## Rattus norvegicus Dcp2 (Decapping mRNA 2) [M0RBQ1]

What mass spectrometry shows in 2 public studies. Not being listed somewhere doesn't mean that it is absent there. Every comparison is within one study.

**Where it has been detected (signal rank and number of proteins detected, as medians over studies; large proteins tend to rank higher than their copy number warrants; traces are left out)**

• heart primordium; #4300 of 7200 (1 study)
• primitive heart tube; #4500 of 7100 (1 study)

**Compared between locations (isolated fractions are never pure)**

• nucleus vs total lysate, in Rattus norvegicus INS-1E cells: 5.3-fold higher (n=3)